**Trypanosoma cruzi Dm28c epimastigote proteome after 1 h of nutritional stress in TAU medium**

Epimastigotes of Trypanosoma cruzi turn into infective metacyclic trypomastigotes in the insect gut, a process called metacyclogenesis. It can be started in the laboratory by moving stationary-phase parasites into TAU, a nutrient-poor artificial urine medium. Here Dm28c epimastigotes held in TAU for one hour are compared with parasites taken at early stationary phase in rich medium, before any stress.

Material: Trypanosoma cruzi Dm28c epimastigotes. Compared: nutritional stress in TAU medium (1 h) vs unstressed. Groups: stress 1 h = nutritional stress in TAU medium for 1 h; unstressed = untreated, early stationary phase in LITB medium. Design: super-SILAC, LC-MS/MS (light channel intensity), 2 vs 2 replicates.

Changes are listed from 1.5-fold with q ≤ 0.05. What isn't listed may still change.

Of 3363 proteins compared, none was higher and 1 lower in “stress 1 h” than in “unstressed”.

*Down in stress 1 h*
Gene,Description,Factor
TCDM_11859,Retrotransposon hot spot protein (RHS),8.5x

One protein passes the strict test, a member of the retrotransposon hot spot (RHS) family, which is lower after stress. RHS proteins form a large multigene family with many closely similar copies, so the signal may cover more than one gene product. The duplicates for each condition appear to be repeated LC-MS/MS runs of a single sample, so they capture measurement rather than biological variation.